Proteins in laser-microdissected pancreatic islets from non-pregnant adult women (formalin-fixed tissue) (1 to 238 of 6930)

Pancreatic islets were cut by laser-capture microdissection from formalin-fixed, paraffin-embedded pancreas sections of non-pregnant adult female organ donors, who served as controls in a study of pregnancy. Islets are small endocrine clusters scattered through the exocrine pancreas. They contain insulin-secreting β cells, glucagon-secreting α cells and smaller numbers of somatostatin and pancreatic polypeptide cells.

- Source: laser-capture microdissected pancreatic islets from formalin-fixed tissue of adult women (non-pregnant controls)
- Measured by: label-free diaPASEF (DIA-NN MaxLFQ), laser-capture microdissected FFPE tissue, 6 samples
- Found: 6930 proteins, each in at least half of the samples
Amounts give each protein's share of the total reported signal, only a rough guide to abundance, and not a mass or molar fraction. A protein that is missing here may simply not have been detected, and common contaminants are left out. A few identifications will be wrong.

| Gene | Protein name | Share (%) |
| --- | --- | --- |
| H2AC20/H2AC18 | Histone H2A type 2-C | 2.2 |
| H2BC4 | Histone H2B type 1-C/E/F/G/I | 1.7 |
| H3-3A | Histone H3.3 | 1.6 |
| H4C1 | Histone H4 | 1.5 |
| INS-IGF2/INS | Insulin, isoform 2 | 1.2 |
| ACTB/ACTG1 | Actin, cytoplasmic 1 | 0.9 |
| EEF1A2 | Elongation factor 1-alpha 2 | 0.74 |
| GCG | Pro-glucagon | 0.71 |
| ALDH1A1 | Aldehyde dehydrogenase 1A1 | 0.57 |
| PCSK1N | ProSAAS | 0.55 |
| RPS27A | Ubiquitin-ribosomal protein eS31 fusion protein | 0.54 |
| KRT18 | Keratin, type I cytoskeletal 18 | 0.52 |
| H1-4 | Histone H1.4 | 0.49 |
| TUBA4A | Tubulin alpha-4A chain | 0.49 |
| HSPA5 | Endoplasmic reticulum chaperone BiP | 0.45 |
| HSPA8 | Heat shock cognate 71 kDa protein | 0.45 |
| MACROH2A1 | Core histone macro-H2A.1 | 0.43 |
| PKM | Pyruvate kinase PKM | 0.42 |
| PDIA3 | Protein disulfide-isomerase A3 | 0.38 |
| TUBB | Tubulin beta chain | 0.38 |
| ANXA5 | Annexin A5 | 0.35 |
| HSPE1 | 10 kDa heat shock protein, mitochondrial | 0.35 |
| CPE | Carboxypeptidase E | 0.34 |
| PEBP1 | Phosphatidylethanolamine-binding protein 1 | 0.33 |
| HADH | Hydroxyacyl-coenzyme A dehydrogenase, mitochondrial | 0.33 |
| TPM4 | Tropomyosin alpha-4 chain | 0.31 |
| TUBA1A | Tubulin alpha-1A chain | 0.3 |
| TRAP1 | Heat shock protein 75 kDa, mitochondrial | 0.3 |
| CLU | Clusterin | 0.29 |
| HSP90AA1 | Heat shock protein HSP 90-alpha | 0.29 |
| HSP90B1 | Endoplasmin | 0.29 |
| CHGA | Chromogranin-A | 0.29 |
| SLC25A5 | ADP/ATP translocase 2 | 0.29 |
| MDH2 | Malate dehydrogenase, mitochondrial | 0.28 |
| SCGN | Secretagogin | 0.28 |
| VAT1 | Synaptic vesicle membrane protein VAT-1 homolog | 0.26 |
| ATP5F1B | ATP synthase F(1) complex subunit beta, mitochondrial | 0.26 |
| KRT8 | Keratin, type II cytoskeletal 8 | 0.26 |
| HNRNPA2B1 | Heterogeneous nuclear ribonucleoproteins A2/B1 | 0.26 |
| ENO1 | Alpha-enolase | 0.26 |
| UCHL1 | Ubiquitin carboxyl-terminal hydrolase isozyme L1 | 0.26 |
| HSP90AB1 | Heat shock protein HSP 90-beta | 0.25 |
| COL6A3 | Collagen alpha-3(VI) chain | 0.25 |
| PRDX2 | Peroxiredoxin-2 | 0.23 |
| SCG2 | Secretogranin-2 | 0.23 |
| COL1A1 | Collagen alpha-1(I) chain | 0.23 |
| H2BC26 | Histone H2B type 3-B | 0.22 |
| SRSF3 | Serine/arginine-rich splicing factor 3 | 0.22 |
| ATP5F1A | ATP synthase F(1) complex subunit alpha, mitochondrial | 0.21 |
| COL6A1 | Collagen alpha-1(VI) chain | 0.2 |
| HNRNPC | Heterogeneous nuclear ribonucleoproteins C1/C2 | 0.2 |
| PRDX3 | Thioredoxin-dependent peroxide reductase, mitochondrial | 0.2 |
| CLTC | Clathrin heavy chain 1 | 0.2 |
| HSPA1A/HSPA1B | Heat shock 70 kDa protein 1A | 0.2 |
| P4HB | Protein disulfide-isomerase | 0.2 |
| PPIA | Peptidyl-prolyl cis-trans isomerase A | 0.2 |
| SST | Somatostatin | 0.19 |
| MSN | Moesin | 0.19 |
| TPI1 | Triosephosphate isomerase | 0.19 |
| VIM | Vimentin | 0.19 |
| EEF2 | Elongation factor 2 | 0.19 |
| KRT19 | Keratin, type I cytoskeletal 19 | 0.18 |
| GAPDH | Glyceraldehyde-3-phosphate dehydrogenase | 0.18 |
| RPL6 | Large ribosomal subunit protein eL6 | 0.18 |
| PRDX5 | Peroxiredoxin-5, mitochondrial | 0.18 |
| RPS9 | Small ribosomal subunit protein uS4 | 0.18 |
| RPL27A | Large ribosomal subunit protein uL15 | 0.18 |
| RAB14 | Ras-related protein Rab-14 | 0.18 |
| SCG5 | Neuroendocrine protein 7B2 | 0.17 |
| HNRNPU | Heterogeneous nuclear ribonucleoprotein U | 0.17 |
| PPIB | Peptidyl-prolyl cis-trans isomerase B | 0.17 |
| PRSS2 | Trypsin-2 | 0.17 |
| COL1A2 | Collagen alpha-2(I) chain | 0.17 |
| RPS25 | Small ribosomal subunit protein eS25 | 0.16 |
| GP2 | Pancreatic secretory granule membrane major glycoprotein GP2 | 0.16 |
| RPS18 | Small ribosomal subunit protein uS13 | 0.16 |
| PARK7 | Parkinson disease protein 7 | 0.16 |
| EEF1G | Elongation factor 1-gamma | 0.16 |
| COL6A2 | Collagen alpha-2(VI) chain | 0.16 |
| CALM1/CALM2/CALM3 | Calmodulin-1 | 0.15 |
| VGF | Neurosecretory protein VGF | 0.15 |
| H1-0 | Histone H1.0 | 0.15 |
| MDH1 | Malate dehydrogenase, cytoplasmic | 0.15 |
| HNRNPR | Heterogeneous nuclear ribonucleoprotein R | 0.15 |
| TTR | Transthyretin | 0.15 |
| LMNA | Prelamin-A/C | 0.15 |
| RPL13 | Large ribosomal subunit protein eL13 | 0.15 |
| HSPA9 | Stress-70 protein, mitochondrial | 0.15 |
| ALB | Albumin | 0.15 |
| TUBB4B | Tubulin beta-4B chain | 0.14 |
| HNRNPD | Heterogeneous nuclear ribonucleoprotein D0 | 0.14 |
| ANXA6 | Annexin A6 | 0.14 |
| SLC25A3 | Solute carrier family 25 member 3 | 0.14 |
| IDH1 | Isocitrate dehydrogenase [NADP] cytoplasmic | 0.14 |
| GSTA2 | Glutathione S-transferase A2 | 0.14 |
| GNAI2 | Guanine nucleotide-binding protein G(i) subunit alpha-2 | 0.14 |
| TUFM | Elongation factor Tu, mitochondrial | 0.14 |
| GDI2 | Rab GDP dissociation inhibitor beta | 0.14 |
| ACLY | ATP-citrate synthase | 0.13 |
| ERO1B | ERO1-like protein beta | 0.13 |
| PGK1 | Phosphoglycerate kinase 1 | 0.13 |
| PDIA2 | Protein disulfide-isomerase A2 | 0.13 |
| RPL4 | Large ribosomal subunit protein uL4 | 0.13 |
| RAB1A | Ras-related protein Rab-1A | 0.13 |
| TKT | Transketolase | 0.13 |
| DDOST | Dolichyl-diphosphooligosaccharide--protein glycosyltransferase 48 kDa subunit | 0.13 |
| ARF5 | ADP-ribosylation factor 5 | 0.13 |
| RPS15A | Small ribosomal subunit protein uS8 | 0.13 |
| RPL10A | Large ribosomal subunit protein uL1 | 0.13 |
| H2AC21 | Histone H2A type 2-B | 0.12 |
| ANXA4 | Annexin A4 | 0.12 |
| GOT2 | Aspartate aminotransferase, mitochondrial | 0.12 |
| RPL18 | Large ribosomal subunit protein eL18 | 0.12 |
| ACTN4 | Alpha-actinin-4 | 0.12 |
| COL4A2 | Collagen alpha-2(IV) chain | 0.12 |
| RPS3 | Small ribosomal subunit protein uS3 | 0.12 |
| RPL23A | Large ribosomal subunit protein uL23 | 0.12 |
| CPA1 | Carboxypeptidase A1 | 0.12 |
| SRSF6 | Serine/arginine-rich splicing factor 6 | 0.12 |
| CLIC1 | Chloride intracellular channel protein 1 | 0.12 |
| GSN | Gelsolin | 0.12 |
| RACK1 | Small ribosomal subunit protein RACK1 | 0.11 |
| RPS7 | Small ribosomal subunit protein eS7 | 0.11 |
| TAGLN2 | Transgelin-2 | 0.11 |
| RPL3 | Large ribosomal subunit protein uL3 | 0.11 |
| CHGB | Secretogranin-1 | 0.11 |
| CTRB2 | Chymotrypsinogen B2 | 0.11 |
| HNRNPK | Heterogeneous nuclear ribonucleoprotein K | 0.11 |
| RPL8 | Large ribosomal subunit protein uL2 | 0.11 |
| SFPQ | Splicing factor, proline- and glutamine-rich | 0.11 |
| CANX | Calnexin | 0.11 |
| H3-7 | Histone H3-7 | 0.11 |
| ALDOA | Fructose-bisphosphate aldolase A | 0.11 |
| RPL22 | Large ribosomal subunit protein eL22 | 0.11 |
| ANXA2 | Annexin A2 | 0.11 |
| HNRNPA1 | Heterogeneous nuclear ribonucleoprotein A1 | 0.11 |
| RPL7 | Large ribosomal subunit protein uL30 | 0.11 |
| NCL | Nucleolin | 0.11 |
| HSPB1 | Heat shock protein beta-1 | 0.11 |
| RPL31 | Large ribosomal subunit protein eL31 | 0.11 |
| RPS28 | Small ribosomal subunit protein eS28 | 0.11 |
| RAB3D | Ras-related protein Rab-3D | 0.11 |
| CELA3A | Chymotrypsin-like elastase family member 3A | 0.1 |
| RPS26 | Small ribosomal subunit protein eS26 | 0.1 |
| FKBP2 | Peptidyl-prolyl cis-trans isomerase FKBP2 | 0.1 |
| MT-CO2 | Cytochrome c oxidase subunit 2 | 0.1 |
| HP1BP3 | Heterochromatin protein 1-binding protein 3 | 0.1 |
| MYL6 | Myosin light polypeptide 6 | 0.1 |
| GANAB | Neutral alpha-glucosidase AB | 0.1 |
| PRDX6 | Peroxiredoxin-6 | 0.1 |
| MYH9 | Myosin-9 | 0.1 |
| YWHAE | 14-3-3 protein epsilon | 0.1 |
| FABP5 | Fatty acid-binding protein 5 | 0.1 |
| EPHX1 | Epoxide hydrolase 1 | 0.099 |
| ATP1A1 | Sodium/potassium-transporting ATPase subunit alpha-1 | 0.098 |
| RPS3A | Small ribosomal subunit protein eS1 | 0.098 |
| STXBP1 | Syntaxin-binding protein 1 | 0.098 |
| ARHGDIA | Rho GDP-dissociation inhibitor 1 | 0.097 |
| HSPD1 | 60 kDa heat shock protein, mitochondrial | 0.097 |
| DDX39B | Spliceosome RNA helicase DDX39B | 0.097 |
| RPS8 | Small ribosomal subunit protein eS8 | 0.097 |
| TMEM97 | Sigma intracellular receptor 2 | 0.096 |
| RPSA | Small ribosomal subunit protein uS2 | 0.096 |
| LGALS3BP | Galectin-3-binding protein | 0.095 |
| FAU | Ubiquitin-like FUBI-ribosomal protein eS30 fusion protein | 0.095 |
| HADHB | Trifunctional enzyme subunit beta, mitochondrial | 0.094 |
| TPSB2/TPSAB1 | Tryptase beta-2 | 0.094 |
| PSME1 | Proteasome activator complex subunit 1 | 0.094 |
| RPS2 | Small ribosomal subunit protein uS5 | 0.094 |
| TUBB2A | Tubulin beta-2A chain | 0.093 |
| RPL24 | Large ribosomal subunit protein eL24 | 0.093 |
| RAC1 | Ras-related C3 botulinum toxin substrate 1 | 0.093 |
| PFN1 | Profilin-1 | 0.093 |
| PPA1 | Inorganic pyrophosphatase | 0.093 |
| COPA | Coatomer subunit alpha | 0.093 |
| AKR1A1 | Aldo-keto reductase family 1 member A1 | 0.092 |
| SLC3A2 | Amino acid transporter heavy chain SLC3A2 | 0.092 |
| DHX9 | ATP-dependent RNA helicase A | 0.092 |
| PFN2 | Profilin-2 | 0.092 |
| PRDX1 | Peroxiredoxin-1 | 0.091 |
| PRDX4 | Peroxiredoxin-4 | 0.091 |
| RPL18A | Large ribosomal subunit protein eL20 | 0.09 |
| CYB5R3 | NADH-cytochrome b5 reductase 3 | 0.089 |
| STT3A | Dolichyl-diphosphooligosaccharide--protein glycosyltransferase subunit STT3A | 0.089 |
| GPI | Glucose-6-phosphate isomerase | 0.088 |
| GSTO1 | Glutathione S-transferase omega-1 | 0.088 |
| ACAT1 | Acetyl-CoA acetyltransferase, mitochondrial | 0.088 |
| RPL26 | Large ribosomal subunit protein uL24 | 0.088 |
| PFKFB2 | 6-phosphofructo-2-kinase/fructose-2,6-bisphosphatase 2 | 0.088 |
| RHOA | Transforming protein RhoA | 0.088 |
| ANXA7 | Annexin A7 | 0.087 |
| VDAC2 | Non-selective voltage-gated ion channel VDAC2 | 0.087 |
| RPS11 | Small ribosomal subunit protein uS17 | 0.087 |
| SND1 | Staphylococcal nuclease domain-containing protein 1 | 0.085 |
| RPN1 | Dolichyl-diphosphooligosaccharide--protein glycosyltransferase subunit 1 | 0.085 |
| GC | Vitamin D-binding protein | 0.085 |
| TIMP1 | Metalloproteinase inhibitor 1 | 0.085 |
| YWHAB | 14-3-3 protein beta/alpha | 0.085 |
| ATP6V0A1 | V-type proton ATPase 116 kDa subunit a 1 | 0.085 |
| RPL12 | Large ribosomal subunit protein uL11 | 0.085 |
| H2AZ1/H2AZ2 | Histone H2A.Z | 0.084 |
| RPS4X | Small ribosomal subunit protein eS4, X isoform | 0.083 |
| RAB7A | Ras-related protein Rab-7a | 0.083 |
| RPLP1 | Large ribosomal subunit protein P1 | 0.082 |
| RAN | GTP-binding nuclear protein Ran | 0.082 |
| ATP1B1 | Sodium/potassium-transporting ATPase subunit beta-1 | 0.081 |
| RAB11B | Ras-related protein Rab-11B | 0.081 |
| EIF4A1 | Eukaryotic initiation factor 4A-I | 0.081 |
| GNB4 | Guanine nucleotide-binding protein subunit beta-4 | 0.08 |
| DAD1 | Dolichyl-diphosphooligosaccharide--protein glycosyltransferase subunit DAD1 | 0.08 |
| RPS16 | Small ribosomal subunit protein uS9 | 0.08 |
| QDPR | Dihydropteridine reductase | 0.08 |
| CFL1 | Cofilin-1 | 0.08 |
| RPS14 | Small ribosomal subunit protein uS11 | 0.079 |
| HNRNPA3 | Heterogeneous nuclear ribonucleoprotein A3 | 0.078 |
| ERP29 | Endoplasmic reticulum resident protein 29 | 0.078 |
| ESD | S-formylglutathione hydrolase | 0.078 |
| ATP5PB | ATP synthase peripheral stalk subunit b, mitochondrial | 0.078 |
| VCP | Transitional endoplasmic reticulum ATPase | 0.077 |
| CALR | Calreticulin | 0.076 |
| RPL36 | Large ribosomal subunit protein eL36 | 0.076 |
| SCG3 | Secretogranin-3 | 0.076 |
| DDX17 | Probable ATP-dependent RNA helicase DDX17 | 0.076 |
| COX6C | Cytochrome c oxidase subunit 6C | 0.076 |
| EEF1D | Elongation factor 1-delta | 0.076 |
| CUTA | Protein CutA | 0.076 |
| CTRC | Chymotrypsin-C | 0.076 |
| RPL27 | Large ribosomal subunit protein eL27 | 0.076 |
| PCBP1 | Poly(rC)-binding protein 1 | 0.074 |
| PGRMC2 | Membrane-associated progesterone receptor component 2 | 0.074 |
| REG1A | Lithostathine-1-alpha | 0.074 |
| SRSF7 | Serine/arginine-rich splicing factor 7 | 0.074 |
| TAF15 | TATA-binding protein-associated factor 2N | 0.074 |
| CRYZ | Quinone oxidoreductase | 0.074 |
| PSMA1 | Proteasome subunit alpha type-1 | 0.074 |
| TCP1 | T-complex protein 1 subunit alpha | 0.074 |
| CCT8 | T-complex protein 1 subunit theta | 0.073 |
| ALDH9A1 | 4-trimethylaminobutyraldehyde dehydrogenase | 0.073 |

Apart from histones and cytoskeletal proteins, the top of the list is dominated by islet hormones and their processing machinery: insulin, pro-glucagon, ProSAAS, carboxypeptidase E, chromogranin A, secretogranin-2 and secretagogin. Haemoglobin beta reflects the dense capillary network of islets and blood retained in the section. Carboxypeptidase B comes from neighbouring acinar tissue captured along with the islets.